**Glycine max Poly [ADP-ribose] polymerase (GLYMA_12G088300)**

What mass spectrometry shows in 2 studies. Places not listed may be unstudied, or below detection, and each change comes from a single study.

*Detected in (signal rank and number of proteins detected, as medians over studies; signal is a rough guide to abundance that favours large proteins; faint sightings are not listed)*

* radicle; rank 500 of 3100 (1 study)
* root; rank 1300 of 5500 (1 study)

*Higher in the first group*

* roots including hypocotyl of 4-day-old soybean seedlings, cultivar Enrei; flooding (2 days) vs non-flooded, in wild type: 3.1× (n=3)
* roots including hypocotyl of 4-day-old soybean seedlings, flooding-tolerant mutant line; flooding (2 days) vs non-flooded, in mutant line: 2.1× (n=3)